== ribB 3,4-dihydroxy-2-butanone 4-phosphate synthase in Methanococcus maripaludis ==

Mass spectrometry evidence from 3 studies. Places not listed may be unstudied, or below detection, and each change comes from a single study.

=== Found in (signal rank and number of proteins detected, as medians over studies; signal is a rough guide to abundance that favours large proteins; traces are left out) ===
- cultured cells [#320 of 730 (3 studies, 280 to 410)]
- cultured cells (Methanococcus maripaludis with Desulfovibrio vulgaris) [#1100 of 3000 (1 study)]

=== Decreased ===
- HR2 coculture sample 1000 vs ancestral coculture, in syntrophic coculture of Methanococcus maripaludis and Desulfovibrio vulgaris: 3.1-fold (n=5)